== gst-2 Theta class glutathione S-transferase, Neurospora crassa ==

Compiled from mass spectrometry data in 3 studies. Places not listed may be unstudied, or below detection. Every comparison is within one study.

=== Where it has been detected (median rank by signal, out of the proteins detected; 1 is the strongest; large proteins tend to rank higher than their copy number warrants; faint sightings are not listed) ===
- conidia [rank 790 of 3600 (1 study)]
- mycelium [rank 810 of 3600 (1 study)]
- cultured cells [rank 810 of 3200 (2 studies, 660 to 970)]